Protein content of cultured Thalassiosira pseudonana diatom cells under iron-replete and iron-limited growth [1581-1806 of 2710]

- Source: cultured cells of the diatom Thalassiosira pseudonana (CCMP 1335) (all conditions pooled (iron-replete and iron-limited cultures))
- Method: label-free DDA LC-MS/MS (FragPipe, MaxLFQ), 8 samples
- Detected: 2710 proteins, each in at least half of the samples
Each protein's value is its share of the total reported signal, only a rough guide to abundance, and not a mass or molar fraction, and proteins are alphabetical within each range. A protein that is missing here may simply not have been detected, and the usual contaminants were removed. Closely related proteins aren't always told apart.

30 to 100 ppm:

| Gene | Description |
| --- | --- |
| ACAS2 | Acetyl-coenzyme A synthetase |
| ALATS1 | Alanine--tRNA ligase |
| APA1 | Alpha subunit of tetrameric clathrin adaptor complex AP1 |
| APM1 | Mu subunit of tetrameric clathrin adaptor complex AP1 |
| APT2 | Probable adenine phosphoribosyltransferase |
| FPS1 | Probable farnesyl pyrophosphate synthetase |
| FUM1 | fumarate hydratase |
| GPI1 | Glucose-6-phosphate isomerase |
| hisH | Imidazole glycerol phosphate synthase hisHF |
| ITS1 | isoleucine--tRNA ligase |
| ITS2 | isoleucine--tRNA ligase |
| MTS2_2 | methionine--tRNA ligase |
| RPE1 | Ribulose-phosphate 3-epimerase |
| secA | Protein translocase subunit SecA |
| SMT1 | Methyltransferase |
| THAOC_34109 | Mitochondrial proton/calcium exchanger protein |
| THAOC_37707 | Uncharacterized protein |
| THAPSDRAFT_10041 | Uncharacterized protein |
| THAPSDRAFT_10270 | DUF4168 domain-containing protein |
| THAPSDRAFT_10499 | Uncharacterized protein |
| THAPSDRAFT_10571 | Rieske domain-containing protein |
| THAPSDRAFT_11978 | Cytochrome b5 heme-binding domain-containing protein |
| THAPSDRAFT_12037 | Uncharacterized protein |
| THAPSDRAFT_12089 | DUF1995 domain-containing protein |
| THAPSDRAFT_12091 | Beta-carotene isomerase D27-like C-terminal domain-containing protein |
| THAPSDRAFT_1215 | THIF-type NAD/FAD binding fold domain-containing protein |
| THAPSDRAFT_13653 | T-complex protein 1 subunit eta |
| THAPSDRAFT_17623 | Tetrapyrrole methylase domain-containing protein |
| THAPSDRAFT_17880 | 5'-deoxynucleotidase |
| THAPSDRAFT_1889 | Elongation factor P |
| THAPSDRAFT_1912 | Fe2OG dioxygenase domain-containing protein |
| THAPSDRAFT_20267 | SKP1 component POZ domain-containing protein |
| THAPSDRAFT_2036 | Methyltransferase type 11 domain-containing protein |
| THAPSDRAFT_20580 | ATP-grasp domain-containing protein |
| THAPSDRAFT_20641 | Uncharacterized protein |
| THAPSDRAFT_20719 | Arf-GAP domain-containing protein |
| THAPSDRAFT_20750 | STI1 domain-containing protein |
| THAPSDRAFT_20791 | PPM-type phosphatase domain-containing protein |
| THAPSDRAFT_20847 | Uncharacterized protein |
| THAPSDRAFT_20983 | EF-hand domain-containing protein |
| THAPSDRAFT_20998 | Microtubule-associated protein |
| THAPSDRAFT_21059 | Diatom pyrenoid component 2 domain-containing protein |
| THAPSDRAFT_21149 | EF-hand domain-containing protein |
| THAPSDRAFT_21288 | Uncharacterized protein |
| THAPSDRAFT_21586 | VASt domain-containing protein |
| THAPSDRAFT_21612 | ATP-grasp domain-containing protein |
| THAPSDRAFT_21692 | DUF2470 domain-containing protein |
| THAPSDRAFT_22076 | Violaxanthin de-epoxidase-like 1 |
| THAPSDRAFT_2224 | Selenoprotein F/M domain-containing protein |
| THAPSDRAFT_22248 | Protein transport protein SEC23 |
| THAPSDRAFT_22307 | Trafficking protein particle complex subunit |
| THAPSDRAFT_22451 | Uncharacterized protein |
| THAPSDRAFT_22551 | Helicase-associated domain-containing protein |
| THAPSDRAFT_22627 | Small ribosomal subunit protein mS29 |
| THAPSDRAFT_22722 | ER membrane protein complex subunit 7 beta-sandwich domain-containing protein |
| THAPSDRAFT_22879 | TOG domain-containing protein |
| THAPSDRAFT_22907 | DIRP domain-containing protein |
| THAPSDRAFT_23177 | SF-assemblin |
| THAPSDRAFT_23694 | Right handed beta helix domain-containing protein |
| THAPSDRAFT_23716 | Tim44-like domain-containing protein |
| THAPSDRAFT_23818 | Sulphur transport domain-containing protein |
| THAPSDRAFT_23908 | CNNM transmembrane domain-containing protein |
| THAPSDRAFT_23931 | Methyltransferase type 11 domain-containing protein |
| THAPSDRAFT_24124 | Uncharacterized protein |
| THAPSDRAFT_24142 | Uncharacterized protein |
| THAPSDRAFT_24233 | ER membrane protein complex subunit 1 |
| THAPSDRAFT_24284 | Uncharacterized protein |
| THAPSDRAFT_24363 | Uncharacterized protein |
| THAPSDRAFT_2443 | Uncharacterized protein |
| THAPSDRAFT_24448 | SET domain-containing protein |
| THAPSDRAFT_24455 | Uncharacterized protein |
| THAPSDRAFT_24599 | EGF-like domain-containing protein |
| THAPSDRAFT_24617 | PDZ domain-containing protein |
| THAPSDRAFT_24777 | Pre-rRNA-processing protein TSR2 |
| THAPSDRAFT_24809 | Up-regulated during septation protein 1 domain-containing protein |
| THAPSDRAFT_24853 | Uncharacterized protein |
| THAPSDRAFT_25144 | RRM domain-containing protein |
| THAPSDRAFT_25167 | Methyltransferase FkbM domain-containing protein |
| THAPSDRAFT_25189 | Uncharacterized protein |
| THAPSDRAFT_25468 | Methyltransferase domain-containing protein |
| THAPSDRAFT_25686 | Nucleoprotein TPR/MLP1 domain-containing protein |
| THAPSDRAFT_25736 | Uncharacterized protein |
| THAPSDRAFT_25777 | DUF7495 domain-containing protein |
| THAPSDRAFT_25815 | K Homology domain-containing protein |
| THAPSDRAFT_25866 | Pre-mRNA-processing factor 19 |
| THAPSDRAFT_261205 | 50S ribosomal protein L19, chloroplastic |
| THAPSDRAFT_261607 | Eukaryotic translation initiation factor 4E |
| THAPSDRAFT_261690 | ABC transporter |
| THAPSDRAFT_261777 | Eukaryotic translation initiation factor eIF4G |
| THAPSDRAFT_26191 | asparagine--tRNA ligase |
| THAPSDRAFT_261991 | quinolinate synthase |
| THAPSDRAFT_262146 | chitin synthase |
| THAPSDRAFT_2623 | SPRY domain-containing protein |
| THAPSDRAFT_262564 | V-type h-atpase subunit |
| THAPSDRAFT_262630 | Dnaj-like protein |
| THAPSDRAFT_262891 | Peptidase S59 domain-containing protein |
| THAPSDRAFT_263515 | N-acetyltransferase domain-containing protein |
| THAPSDRAFT_26365 | enoyl-CoA hydratase |
| THAPSDRAFT_263883 | Uncharacterized protein |
| THAPSDRAFT_264016 | Calcium transporting rt-atpase |
| THAPSDRAFT_264181 | Calcium/calmodulin-dependent protein kinase II association-domain domain-containing protein |
| THAPSDRAFT_264345 | rRNA methyltransferase 1, mitochondrial |
| THAPSDRAFT_267964 | Cullin |
| THAPSDRAFT_268068 | aspartate--tRNA ligase |
| THAPSDRAFT_268157 | J domain-containing protein |
| THAPSDRAFT_268335 | Glutamate dehydrogenase |
| THAPSDRAFT_268488 | Squalene synthase |
| THAPSDRAFT_268688 | Inosine-5'-monophosphate dehydrogenase |
| THAPSDRAFT_269115 | DUF6824 domain-containing protein |
| THAPSDRAFT_269547 | Dnaj-like protein |
| THAPSDRAFT_269747 | Coatomer COPII |
| THAPSDRAFT_269863 | Metalloprotease |
| THAPSDRAFT_270139 | Amino acid transporter transmembrane domain-containing protein |
| THAPSDRAFT_270310 | Thioredoxin domain-containing protein |
| THAPSDRAFT_27365 | Serine/threonine-protein phosphatase |
| THAPSDRAFT_27377 | Peptidase S9 prolyl oligopeptidase catalytic domain-containing protein |
| THAPSDRAFT_28592 | Homoserine kinase |
| THAPSDRAFT_28704 | Sideroflexin 5 |
| THAPSDRAFT_2965 | DUF3598 domain-containing protein |
| THAPSDRAFT_30986 | Thioredoxin domain-containing protein |
| THAPSDRAFT_31451 | Ribosomal protein L18e/L15P domain-containing protein |
| THAPSDRAFT_31751 | HIT domain-containing protein |
| THAPSDRAFT_32140 | 4-hydroxy-tetrahydrodipicolinate synthase |
| THAPSDRAFT_32845 | NAD(P)-binding domain-containing protein |
| THAPSDRAFT_33024 | Isochorismatase-like domain-containing protein |
| THAPSDRAFT_33558 | Protein translocase subunit SecA |
| THAPSDRAFT_33709 | RRM domain-containing protein |
| THAPSDRAFT_3379 | Uncharacterized protein |
| THAPSDRAFT_33926 | Obtusifoliol 14-alpha demethylase |
| THAPSDRAFT_3416 | STI1/HOP DP domain-containing protein |
| THAPSDRAFT_34227 | Serine/threonine protein phosphatase 2A regulatory subunit |
| THAPSDRAFT_34672 | Small nuclear ribonucleoprotein E |
| THAPSDRAFT_34992 | CAP N-terminal domain-containing protein |
| THAPSDRAFT_3506 | DUF1995 domain-containing protein |
| THAPSDRAFT_35084 | Uncharacterized protein |
| THAPSDRAFT_3627 | Thiolase |
| THAPSDRAFT_36456 | Translation initiation factor IF2/IF5 domain-containing protein |
| THAPSDRAFT_36494 | Carbohydrate kinase FGGY C-terminal domain-containing protein |
| THAPSDRAFT_36557 | Plastid lipid-associated protein/fibrillin conserved domain-containing protein |
| THAPSDRAFT_36837 | ABC transporter multi-drug efflux transporter-like protein |
| THAPSDRAFT_36927 | Cell division control protein 2-like protein |
| THAPSDRAFT_3693 | DM2 domain-containing protein |
| THAPSDRAFT_3715 | Uncharacterized protein |
| THAPSDRAFT_37430 | Small nuclear ribonucleoprotein Sm D2 |
| THAPSDRAFT_37920 | Peptidyl-prolyl cis-trans isomerase |
| THAPSDRAFT_39740 | W2 domain-containing protein |
| THAPSDRAFT_4034 | Uncharacterized protein |
| THAPSDRAFT_4114 | GAT domain-containing protein |
| THAPSDRAFT_4318 | Mitochondrial import inner membrane translocase subunit Tim21 |
| THAPSDRAFT_4502 | Uncharacterized protein |
| THAPSDRAFT_4552 | 3-beta hydroxysteroid dehydrogenase/isomerase domain-containing protein |
| THAPSDRAFT_4604 | Uncharacterized protein |
| THAPSDRAFT_4659 | Uncharacterized protein |
| THAPSDRAFT_4737 | Coenzyme Q-binding protein COQ10 START domain-containing protein |
| THAPSDRAFT_4767 | Uncharacterized protein |
| THAPSDRAFT_4830 | The actin binding protein cofilin-like protein |
| THAPSDRAFT_5021 | 3-oxoacyl-[acyl-carrier-protein] synthase |
| THAPSDRAFT_5137 | Uncharacterized protein |
| THAPSDRAFT_55 | EamA domain-containing protein |
| THAPSDRAFT_6483 | DUF2061 domain-containing protein |
| THAPSDRAFT_6564 | Uncharacterized protein |
| THAPSDRAFT_735 | NADH dehydrogenase |
| THAPSDRAFT_7503 | Ubiquitin-like domain-containing protein |
| THAPSDRAFT_7906 | PsbP C-terminal domain-containing protein |
| THAPSDRAFT_7934 | Fe2OG dioxygenase domain-containing protein |
| THAPSDRAFT_8329 | Glycosyl hydrolase family 32 N-terminal domain-containing protein |
| THAPSDRAFT_8349 | NAD-dependent epimerase/dehydratase domain-containing protein |
| THAPSDRAFT_8417 | CHORD domain-containing protein |
| THAPSDRAFT_8472 | Serine aminopeptidase S33 domain-containing protein |
| THAPSDRAFT_8584 | PX domain-containing protein |
| THAPSDRAFT_8862 | Plastid lipid-associated protein/fibrillin conserved domain-containing protein |
| THAPSDRAFT_9097 | Uncharacterized protein |
| THAPSDRAFT_931 | Uncharacterized protein |
| THAPSDRAFT_9318 | Elongation factor Ts 2, mitochondrial |
| THAPSDRAFT_9405 | Cytochrome b561 bacterial/Ni-hydrogenase domain-containing protein |
| THAPSDRAFT_9617 | Synaptobrevin |
| THAPSDRAFT_9976 | PDZ domain-containing protein |
| THAPSDRAFT_bd1455 | AAA+ ATPase domain-containing protein |
| THAPSDRAFT_bd1652 | ABC-transporter family protein |
| THAPS_10788 | Methyltransferase FkbM domain-containing protein |
| THAPS_11019 | EGF-like domain-containing protein |
| THAPS_23385 | Helicase-associated domain-containing protein |
| THAPS_23407 | ATP-grasp domain-containing protein |
| THAPS_23543 | SRCR domain-containing protein |
| THAPS_23552 | Uncharacterized protein |
| THAPS_23599 | Holocytochrome c-type synthase |
| THAPS_23616 | PA domain-containing protein |
| THAPS_263297 | GH18 domain-containing protein |
| THAPS_269316 | Acyl-coenzyme A dehydrogenase |
| THAPS_269935 | histidinol dehydrogenase |
| THAPS_29008 | Bifunctional aspartokinase/homoserine dehydrogenase |
| THAPS_35373 | Protein kinase domain-containing protein |
| THAPS_35499 | Smc1 |
| THAPS_35561 | Arginase |
| THAPS_41306 | AAA+ ATPase domain-containing protein |
| THAPS_41433 | Glutathione reductase |
| THAPS_6635 | Peptidase A1 domain-containing protein |
| THAPS_6949 | PDZ domain-containing protein |
| THAPS_6983 | BAG domain-containing protein |
| THAPS_7103 | PDZ GRASP-type domain-containing protein |
| THAPS_7282 | EF-hand domain-containing protein |
| THAPS_7322 | protein-synthesizing GTPase |
| UBC2 | Ubiquitin-conjugating enzyme |
| ycf46 | AAA+ ATPase domain-containing protein |

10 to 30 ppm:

| Gene name | Protein name |
| --- | --- |
| GFA_1 | glutamine--fructose-6-phosphate transaminase (isomerizing) |
| met | Rubisco small subunit small subunit n-methyltransferase |
| THAPSDRAFT_20823 | ethanolamine-phosphate cytidylyltransferase |
| THAPSDRAFT_23036 | Ion transport domain-containing protein |
| THAPSDRAFT_24158 | FCP1 homology domain-containing protein |
| THAPSDRAFT_24309 | PsbP C-terminal domain-containing protein |
| THAPSDRAFT_25637 | Methyl-accepting chemotaxis protein |
| THAPSDRAFT_25977 | Syntaxin-interacting protein unc-18 |
| THAPSDRAFT_260962 | Rhodanese domain-containing protein |
| THAPSDRAFT_262567 | Aldo-keto reductase |
| THAPSDRAFT_268301 | aminodeoxychorismate synthase |
| THAPSDRAFT_268644 | polyribonucleotide nucleotidyltransferase |
| THAPSDRAFT_268657 | Probable SOLUBLE pyridine nucleotide transhydrogenase |
| THAPSDRAFT_32859 | Probable aspartyl aminopeptidase |
| THAPSDRAFT_40580 | Uncharacterized protein |
| THAPSDRAFT_4131 | Uncharacterized protein |
| THAPSDRAFT_42365 | Structural maintenance of chromosomes protein |
| THAPSDRAFT_869 | Uncharacterized protein |
| THAPSDRAFT_8715 | Plastid lipid-associated protein/fibrillin conserved domain-containing protein |
| THAPSDRAFT_8775 | Peptidase S9 prolyl oligopeptidase catalytic domain-containing protein |
| THAPSDRAFT_9203 | NADH dehydrogenase [ubiquinone] 1 beta subcomplex subunit 2, mitochondrial |
| THAPSDRAFT_985 | Uncharacterized protein |